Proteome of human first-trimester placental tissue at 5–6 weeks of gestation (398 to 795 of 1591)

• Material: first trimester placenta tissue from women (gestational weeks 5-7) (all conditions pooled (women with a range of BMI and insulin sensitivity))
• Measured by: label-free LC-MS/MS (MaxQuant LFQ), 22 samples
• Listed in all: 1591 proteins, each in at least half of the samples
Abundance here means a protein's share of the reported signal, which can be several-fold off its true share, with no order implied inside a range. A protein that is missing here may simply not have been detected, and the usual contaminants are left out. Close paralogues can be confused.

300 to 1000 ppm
• AIFM1 – Apoptosis-inducing factor 1, mitochondrial
• ALDH9A1 – 4-trimethylaminobutyraldehyde dehydrogenase
• APEX1 – DNA repair nuclease/redox regulator APEX1
• ARF1/ARF3 – ADP-ribosylation factor 1
• BZW2 – eIF5-mimic protein 1
• C1QBP – Complement component 1 Q subcomponent-binding protein, mitochondrial
• CA2 – Carbonic anhydrase 2
• CAPNS1 – Calpain small subunit 1
• CD59 – CD59 glycoprotein
• CDC37 – Hsp90 co-chaperone Cdc37
• CKAP4 – Cytoskeleton-associated protein 4
• COL1A1 – Collagen alpha-1(I) chain
• COL1A2 – Collagen alpha-2(I) chain
• COL6A3 – Collagen alpha-3(VI) chain
• COMT – Catechol O-methyltransferase
• CP – Ceruloplasmin
• DARS1 – Aspartate--tRNA ligase, cytoplasmic
• DDX1 – ATP-dependent RNA helicase DDX1
• DSTN – Destrin
• ECHS1 – Enoyl-CoA hydratase, mitochondrial
• ECI1 – Enoyl-CoA delta isomerase 1, mitochondrial
• EEA1 – Early endosome antigen 1
• EFEMP1 – EGF-containing fibulin-like extracellular matrix protein 1
• EIF2S1 – Eukaryotic translation initiation factor 2 subunit 1
• EIF3A – Eukaryotic translation initiation factor 3 subunit A
• EIF3B – Eukaryotic translation initiation factor 3 subunit B
• EIF3L – Eukaryotic translation initiation factor 3 subunit L
• EML4 – Echinoderm microtubule-associated protein-like 4
• ETF1 – Eukaryotic peptide chain release factor subunit 1
• ETFA – Electron transfer flavoprotein subunit alpha, mitochondrial
• FABP5 – Fatty acid-binding protein 5
• FERMT2 – Fermitin family homolog 2
• FKBP3 – Peptidyl-prolyl cis-trans isomerase FKBP3
• GARS1 – Glycine--tRNA ligase
• GGH – Gamma-glutamyl hydrolase
• GNS – N-acetylglucosamine-6-sulfatase
• GSTK1 – Glutathione S-transferase kappa 1
• GSTO1 – Glutathione S-transferase omega-1
• H1-5 – Histone H1.5
• HDGF – Hepatoma-derived growth factor
• HMGB2 – High mobility group protein B2
• HNRNPF – Heterogeneous nuclear ribonucleoprotein F
• HNRNPH3 – Heterogeneous nuclear ribonucleoprotein H3
• HSD17B1 – 17-beta-hydroxysteroid dehydrogenase type 1
• IGHG3 – Immunoglobulin heavy constant gamma 3
• ILVBL – 2-hydroxyacyl-CoA lyase 2
• KCTD12 – BTB/POZ domain-containing protein KCTD12
• LAMB1 – Laminin subunit beta-1
• LAMP1 – Lysosome-associated membrane glycoprotein 1
• LIMA1 – LIM domain and actin-binding protein 1
• LMAN1 – Protein ERGIC-53
• MYL12A/MYL12B – Myosin regulatory light chain 12A
• NACA – Nascent polypeptide-associated complex subunit alpha
• NANS – N-acetylneuraminate-9-phosphate synthase
• NARS1 – Asparagine--tRNA ligase, cytoplasmic
• P4HA1 – Prolyl 4-hydroxylase subunit alpha-1
• PABPC1/PABPC3 – Polyadenylate-binding protein 1
• PDCD4 – Programmed cell death protein 4
• PDCD6IP – Programmed cell death 6-interacting protein
• PDHB – Pyruvate dehydrogenase E1 component subunit beta, mitochondrial
• PDLIM1 – PDZ and LIM domain protein 1
• PLS3 – Plastin-3
• PRMT1 – Protein arginine N-methyltransferase 1
• PSMA2 – Proteasome subunit alpha type-2
• PSMB3 – Proteasome subunit beta type-3
• PSMB4 – Proteasome subunit beta type-4
• PSMB5 – Proteasome subunit beta type-5
• PSMB7 – Proteasome subunit beta type-7
• PSMD1 – 26S proteasome non-ATPase regulatory subunit 1
• PSME2 – Proteasome activator complex subunit 2
• RAB2A/RAB2B – Ras-related protein Rab-2A
• RAP1B/RAP1BL – Ras-related protein Rap-1b
• RBMX/RBMXL1 – RNA-binding motif protein, X chromosome
• RPL15 – Large ribosomal subunit protein eL15
• RPL22 – Large ribosomal subunit protein eL22
• RPL30 – Large ribosomal subunit protein eL30
• RPL6 – Large ribosomal subunit protein eL6
• RPL7 – Large ribosomal subunit protein uL30
• RPN2 – Dolichyl-diphosphooligosaccharide--protein glycosyltransferase subunit 2
• RPS2 – Small ribosomal subunit protein uS5
• RPS9 – Small ribosomal subunit protein uS4
• RTCB – RNA-splicing ligase RtcB homolog
• SARS1 – Serine--tRNA ligase, cytoplasmic
• SEPTIN11 – Septin-11
• SSBP1 – Single-stranded DNA-binding protein, mitochondrial
• SYNCRIP – Heterogeneous nuclear ribonucleoprotein Q
• TPT1 – Translationally-controlled tumor protein
• TTR – Transthyretin
• USP14 – Ubiquitin carboxyl-terminal hydrolase 14
• VDAC1 – Non-selective voltage-gated ion channel VDAC1
• XPO1 – Exportin-1
• YBX1 – Y-box-binding protein 1

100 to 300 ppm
• ABCE1 – ATP-binding cassette sub-family E member 1
• ACAT1 – Acetyl-CoA acetyltransferase, mitochondrial
• ACO1 – Cytoplasmic aconitate hydratase
• ACP1 – Low molecular weight phosphotyrosine protein phosphatase
• ACTR1A – Alpha-centractin
• AHSA1 – Activator of 90 kDa heat shock protein ATPase homolog 1
• AKR7A2 – Aflatoxin B1 aldehyde reductase member 2
• ALDH18A1 – Delta-1-pyrroline-5-carboxylate synthase
• ALDH2 – Aldehyde dehydrogenase, mitochondrial
• ALDH4A1 – Delta-1-pyrroline-5-carboxylate dehydrogenase, mitochondrial
• ANP32B – Acidic leucine-rich nuclear phosphoprotein 32 family member B
• AP2B1 – AP-2 complex subunit beta
• AP2M1 – AP-2 complex subunit mu
• APEH – Acylamino-acid-releasing enzyme
• API5 – Apoptosis inhibitor 5
• ARHGDIA – Rho GDP-dissociation inhibitor 1
• ARHGDIB – Rho GDP-dissociation inhibitor 2
• ARPC4 – Actin-related protein 2/3 complex subunit 4
• ASAH1 – Acid ceramidase
• ASS1 – Argininosuccinate synthase
• ATP5F1C – ATP synthase F(1) complex subunit gamma, mitochondrial
• ATP6V1B2 – V-type proton ATPase subunit B, brain isoform
• BCAT2 – Branched-chain-amino-acid aminotransferase, mitochondrial
• BPGM – Bisphosphoglycerate mutase
• BSG – Basigin
• CACYBP – Calcyclin-binding protein
• CAPG – Macrophage-capping protein
• CAPZA2 – F-actin-capping protein subunit alpha-2
• CAST – Calpastatin
• CBR1 – Carbonyl reductase [NADPH] 1
• CD63 – CD63 antigen
• CDC42 – Cell division control protein 42 homolog
• CDK2/CDK3 – Cyclin-dependent kinase 2
• CIRBP – Cold-inducible RNA-binding protein
• CLTB – Clathrin light chain B
• COL3A1 – Collagen alpha-1(III) chain
• COL6A1 – Collagen alpha-1(VI) chain
• COL6A2 – Collagen alpha-2(VI) chain
• COLGALT1 – Procollagen galactosyltransferase 1
• COPE – Coatomer subunit epsilon
• CORO1B – Coronin-1B
• COX6B1 – Cytochrome c oxidase subunit 6B1
• CPNE1 – Copine-1
• CPS1 – Carbamoyl-phosphate synthase [ammonia], mitochondrial
• CPSF6 – Cleavage and polyadenylation specificity factor subunit 6
• CPT2 – Carnitine O-palmitoyltransferase 2, mitochondrial
• CRELD2 – Protein disulfide isomerase CRELD2
• CSRP1 – Cysteine and glycine-rich protein 1
• CSRP2 – Cysteine and glycine-rich protein 2
• CSTB – Cystatin-B
• CTNNB1 – Catenin beta-1
• CTSC – Dipeptidyl peptidase 1
• CYP19A1 – Aromatase
• DCTN1 – Dynactin subunit 1
• DCTN2 – Dynactin subunit 2
• DIABLO – Diablo IAP-binding mitochondrial protein
• DLAT – Dihydrolipoyllysine-residue acetyltransferase component of pyruvate dehydrogenase complex, mitochondrial
• DNMT1 – DNA (cytosine-5)-methyltransferase 1
• DPP3 – Dipeptidyl peptidase 3
• DSG2 – Desmoglein-2
• DYNC1I2 – Cytoplasmic dynein 1 intermediate chain 2
• DYNLL1 – Dynein light chain 1, cytoplasmic
• EHD1 – EH domain-containing protein 1
• EIF1/EIF1B – Eukaryotic translation initiation factor 1
• EIF3C/EIF3CL – Eukaryotic translation initiation factor 3 subunit C
• EIF3D – Eukaryotic translation initiation factor 3 subunit D
• EIF3E – Eukaryotic translation initiation factor 3 subunit E
• EIF3F – Eukaryotic translation initiation factor 3 subunit F
• EIF3G – Eukaryotic translation initiation factor 3 subunit G
• EIF3H – Eukaryotic translation initiation factor 3 subunit H
• EIF3I – Eukaryotic translation initiation factor 3 subunit I
• EIF3J – Eukaryotic translation initiation factor 3 subunit J
• EIF4A2 – Eukaryotic initiation factor 4A-II
• EIF4A3 – Eukaryotic initiation factor 4A-III
• EIF4B – Eukaryotic translation initiation factor 4B
• EIF4G1 – Eukaryotic translation initiation factor 4 gamma 1
• EIF4G2 – Eukaryotic translation initiation factor 4 gamma 2
• EIF6 – Eukaryotic translation initiation factor 6
• ELAVL1 – ELAV-like protein 1
• ELOB – Elongin-B
• EML2 – Echinoderm microtubule-associated protein-like 2
• ENG – Endoglin
• ERH – Enhancer of rudimentary homolog
• ESD – S-formylglutathione hydrolase
• ETHE1 – Persulfide dioxygenase ETHE1, mitochondrial
• FAM3C – Protein FAM3C
• FARSB – Phenylalanine--tRNA ligase beta subunit
• FDPS – Farnesyl pyrophosphate synthase
• FKBP1A – Peptidyl-prolyl cis-trans isomerase FKBP1A
• FKBP9 – Peptidyl-prolyl cis-trans isomerase FKBP9
• FLT1 – Vascular endothelial growth factor receptor 1
• FTL – Ferritin light chain
• FUBP1 – Far upstream element-binding protein 1
• FUCA1 – Tissue alpha-L-fucosidase
• GART – Trifunctional purine biosynthetic protein adenosine-3
• GATD3 – Glutamine amidotransferase-like class 1 domain-containing protein 3, mitochondrial
• GBP1 – Guanylate-binding protein 1
• GCN1 – Stalled ribosome sensor GCN1
• GDI1 – Rab GDP dissociation inhibitor alpha
• GFPT1 – Glutamine--fructose-6-phosphate aminotransferase [isomerizing] 1
• GGCT – Gamma-glutamylcyclotransferase
• GLDC – Glycine dehydrogenase (decarboxylating), mitochondrial
• GLG1 – Golgi apparatus protein 1
• GLO1 – Lactoylglutathione lyase
• GLOD4 – Glyoxalase domain-containing protein 4
• GLRX – Glutaredoxin-1
• GM2A – Ganglioside GM2 activator
• GMPS – GMP synthase [glutamine-hydrolyzing]
• GNAI2 – Guanine nucleotide-binding protein G(i) subunit alpha-2
• GNB2 – Guanine nucleotide-binding protein G(I)/G(S)/G(T) subunit beta-2
• GOLGB1 – Golgin subfamily B member 1
• GORASP2 – Golgi reassembly-stacking protein 2
• GOT1 – Aspartate aminotransferase, cytoplasmic
• GPD1L – Glycerol-3-phosphate dehydrogenase 1-like protein
• GSR – Glutathione reductase, mitochondrial
• GSS – Glutathione synthetase
• H1-0 – Histone H1.0
• H2AC14/H2AC12/H2AJ/… – Histone H2A type 1-J
• HADHB – Trifunctional enzyme subunit beta, mitochondrial
• HAPLN1 – Hyaluronan and proteoglycan link protein 1
• HEBP2 – Heme-binding protein 2
• HEXA – Beta-hexosaminidase subunit alpha
• HK2 – Hexokinase-2
• HMGB1/HMGB1P1 – High mobility group protein B1
• HMGCL – Hydroxymethylglutaryl-CoA lyase, mitochondrial
• HMGCS2 – Hydroxymethylglutaryl-CoA synthase, mitochondrial
• HNRNPAB – Heterogeneous nuclear ribonucleoprotein A/B
• HNRNPUL2 – Heterogeneous nuclear ribonucleoprotein U-like protein 2
• HP – Haptoglobin
• HSD11B2 – 11-beta-hydroxysteroid dehydrogenase type 2
• HSDL2 – Hydroxysteroid dehydrogenase-like protein 2
• HUWE1 – E3 ubiquitin-protein ligase HUWE1
• IARS2 – Isoleucine--tRNA ligase, mitochondrial
• IDH3B – Isocitrate dehydrogenase [NAD] subunit beta, mitochondrial
• IGF2BP3 – Insulin-like growth factor 2 mRNA-binding protein 3
• IMPDH2 – Inosine-5'-monophosphate dehydrogenase 2
• IPO7 – Importin-7
• JPT2 – Jupiter microtubule associated homolog 2
• JUP – Junction plakoglobin
• KARS1 – Lysine--tRNA ligase
• KIF5B – Kinesin-1 heavy chain
• KTN1 – Kinectin
• LAMC1 – Laminin subunit gamma-1
• LAMP2 – Lysosome-associated membrane glycoprotein 2
• LAP3 – Cytosol aminopeptidase
• LARS1 – Leucine--tRNA ligase, cytoplasmic
• LASP1 – LIM and SH3 domain protein 1
• LIN28B – Protein lin-28 homolog B
• MACF1 – Microtubule-actin cross-linking factor 1, isoforms 1/2/3/4/5
• MAP1B – Microtubule-associated protein 1B
• MAP4 – Microtubule-associated protein 4
• MAPRE1 – Microtubule-associated protein RP/EB family member 1
• MCCC2 – Methylcrotonoyl-CoA carboxylase beta chain, mitochondrial
• MCM6 – DNA replication licensing factor MCM6
• MTAP – S-methyl-5'-thioadenosine phosphorylase
• MTHFD1 – C-1-tetrahydrofolate synthase, cytoplasmic
• MVP – Major vault protein
• MYH10 – Myosin-10
• MYOF – Myoferlin
• NAGK – N-acetyl-D-glucosamine kinase
• NAPA – Alpha-soluble NSF attachment protein
• NDUFS1 – NADH-ubiquinone oxidoreductase 75 kDa subunit, mitochondrial
• NENF – Neudesin
• NID2 – Nidogen-2
• NLRP2 – NACHT, LRR and PYD domains-containing protein 2
• NSF – Vesicle-fusing ATPase
• NSFL1C – NSFL1 cofactor p47
• NUDC – Nuclear migration protein nudC
• NUMA1 – Nuclear mitotic apparatus protein 1
• OLA1 – Obg-like ATPase 1
• ORM1 – Alpha-1-acid glycoprotein 1
• OTUB1 – Ubiquitin thioesterase OTUB1
• P3H1 – Prolyl 3-hydroxylase 1
• PABPN1 – Polyadenylate-binding protein 2
• PAEP – Glycodelin
• PCBP2 – Poly(rC)-binding protein 2
• PCMT1 – Protein-L-isoaspartate(D-aspartate) O-methyltransferase
• PDHA1 – Pyruvate dehydrogenase E1 component subunit alpha, somatic form, mitochondrial
• PFAS – Phosphoribosylformylglycinamidine synthase
• PFKP – ATP-dependent 6-phosphofructokinase, platelet type
• PGM3 – Phosphoacetylglucosamine mutase
• PHB1 – Prohibitin 1
• PITPNB – Phosphatidylinositol transfer protein beta isoform
• PLOD1 – Procollagen-lysine,2-oxoglutarate 5-dioxygenase 1
• PLOD2 – Procollagen-lysine,2-oxoglutarate 5-dioxygenase 2
• POR – NADPH--cytochrome P450 reductase
• PPA1 – Inorganic pyrophosphatase
• PPA2 – Inorganic pyrophosphatase 2, mitochondrial
• PPP1CA – Serine/threonine-protein phosphatase PP1-alpha catalytic subunit
• PPP2CA – Serine/threonine-protein phosphatase 2A catalytic subunit alpha isoform
• PRPF19 – Pre-mRNA-processing factor 19
• PSG1 – Pregnancy-specific beta-1-glycoprotein 1
• PSMB6 – Proteasome subunit beta type-6
• PSMC1 – 26S proteasome regulatory subunit 4
• PSMC2 – 26S proteasome regulatory subunit 7
• PSMC3 – 26S proteasome regulatory subunit 6A
• PSMC5 – 26S proteasome regulatory subunit 8
• PSMC6 – 26S proteasome regulatory subunit 10B
• PSMD11 – 26S proteasome non-ATPase regulatory subunit 11
• PSMD12 – 26S proteasome non-ATPase regulatory subunit 12
• PSMD13 – 26S proteasome non-ATPase regulatory subunit 13
• PSMD2 – 26S proteasome non-ATPase regulatory subunit 2
• PSMD3 – 26S proteasome non-ATPase regulatory subunit 3
• PSMD4 – 26S proteasome non-ATPase regulatory subunit 4
• PSMD6 – 26S proteasome non-ATPase regulatory subunit 6
• PTMA – Prothymosin alpha
• PTPN1 – Tyrosine-protein phosphatase non-receptor type 1
• PUF60 – Poly(U)-binding-splicing factor PUF60
• PYGB – Glycogen phosphorylase, brain form
• PYGL – Glycogen phosphorylase, liver form
• QARS1 – Glutamine--tRNA ligase
• RAB5C – Ras-related protein Rab-5C
• RAC1/RAC3/RAC2 – Ras-related C3 botulinum toxin substrate 1
• RALY – RNA-binding protein Raly
• RANBP1 – Ran-specific GTPase-activating protein
• RANGAP1 – Ran GTPase-activating protein 1
• RBBP4 – Histone-binding protein RBBP4
• RBM8A – RNA-binding protein 8A
• RCC2 – Protein RCC2
• RDX – Radixin
• REEP5 – Receptor expression-enhancing protein 5
• RPA1 – Replication protein A 70 kDa DNA-binding subunit
• RPL11 – Large ribosomal subunit protein uL5
• RPL13 – Large ribosomal subunit protein eL13
• RPL13A/RPL13AP3 – Large ribosomal subunit protein uL13
• RPL17 – Large ribosomal subunit protein uL22
• RPL18A – Large ribosomal subunit protein eL20
• RPL19 – Large ribosomal subunit protein eL19
• RPL23 – Large ribosomal subunit protein uL14
• RPL24 – Large ribosomal subunit protein eL24
• RPL26L1/RPL26 – Ribosomal protein uL24-like
• RPL27 – Large ribosomal subunit protein eL27
• RPL34 – Large ribosomal subunit protein eL34
• RPL7A – Large ribosomal subunit protein eL8
• RPL8 – Large ribosomal subunit protein uL2
• RPL9 – Large ribosomal subunit protein uL6
• RPS10 – Small ribosomal subunit protein eS10
• RPS11 – Small ribosomal subunit protein uS17
• RPS14 – Small ribosomal subunit protein uS11
• RPS15A – Small ribosomal subunit protein uS8
• RPS16 – Small ribosomal subunit protein uS9
• RPS6 – Small ribosomal subunit protein eS6
• RPS7 – Small ribosomal subunit protein eS7
• RUVBL1 – RuvB-like 1
• SAE1 – SUMO-activating enzyme subunit 1
• SAFB – Scaffold attachment factor B1
• SDF2L1 – Stromal cell-derived factor 2-like protein 1
• SEC31A – Protein transport protein Sec31A
• SEPTIN2 – Septin-2
• SEPTIN9 – Septin-9
• SERBP1 – SERPINE1 mRNA-binding protein 1
• SERPINB6 – Serpin B6
• SF3B3 – Splicing factor 3B subunit 3
• SFPQ – Splicing factor, proline- and glutamine-rich
• SH3BGRL3 – SH3 domain-binding glutamic acid-rich-like protein 3
• SKP1 – S-phase kinase-associated protein 1
• SLC25A3 – Solute carrier family 25 member 3
• SLC3A2 – Amino acid transporter heavy chain SLC3A2
• SMS – Spermine synthase
• SNRNP200 – U5 small nuclear ribonucleoprotein 200 kDa helicase
• SNRPD3 – Small nuclear ribonucleoprotein Sm D3
• SNX5 – Sorting nexin-5
• SOD1 – Superoxide dismutase [Cu-Zn]
• SOD2 – Superoxide dismutase [Mn], mitochondrial
• SRI – Sorcin
• SRP14 – Signal recognition particle 14 kDa protein
• SRP9 – Signal recognition particle 9 kDa protein
• SRSF1 – Serine/arginine-rich splicing factor 1
• SRSF3 – Serine/arginine-rich splicing factor 3
• SRSF6 – Serine/arginine-rich splicing factor 6
• SRSF7 – Serine/arginine-rich splicing factor 7
• STMN1 – Stathmin
• STRAP – Serine-threonine kinase receptor-associated protein
• STS – Steryl-sulfatase
• SUB1 – Activated RNA polymerase II transcriptional coactivator p15
• SUCLA2 – Succinate--CoA ligase [ADP-forming] subunit beta, mitochondrial
• SUCLG1 – Succinate--CoA ligase [ADP/GDP-forming] subunit alpha, mitochondrial
• SWAP70 – Switch-associated protein 70
• TARS1 – Threonine--tRNA ligase 1, cytoplasmic
• TBCA – Tubulin-specific chaperone A
• TCAF1 – TRPM8 channel-associated factor 1
• TFPI2 – Tissue factor pathway inhibitor 2
• THOP1 – Thimet oligopeptidase
• TMPO – Lamina-associated polypeptide 2, isoform alpha
• TNPO1 – Transportin-1
• TPP2 – Tripeptidyl-peptidase 2
• TUBB6 – Tubulin beta-6 chain
• TWF2 – Twinfilin-2
• TXNL1 – Thioredoxin-like protein 1
• TXNRD1 – Thioredoxin reductase 1, cytoplasmic
• UBA2 – SUMO-activating enzyme subunit 2
• UBE2K – Ubiquitin-conjugating enzyme E2 K
• UBE2L3/UBE2L5 – Ubiquitin-conjugating enzyme E2 L3
• UBE2V1 – Ubiquitin-conjugating enzyme E2 variant 1
• UBQLN2 – Ubiquilin-2
• UFL1 – E3 UFM1-protein ligase 1
• UQCRC1 – Cytochrome b-c1 complex subunit 1, mitochondrial
• UQCRC2 – Cytochrome b-c1 complex subunit 2, mitochondrial
• USP5 – Ubiquitin carboxyl-terminal hydrolase 5
• VARS1 – Valine--tRNA ligase
• VASP – Vasodilator-stimulated phosphoprotein
• VDAC2 – Non-selective voltage-gated ion channel VDAC2
• VPS26A – Vacuolar protein sorting-associated protein 26A
• VTN – Vitronectin
• WARS1 – Tryptophan--tRNA ligase, cytoplasmic
• YARS1 – Tyrosine--tRNA ligase, cytoplasmic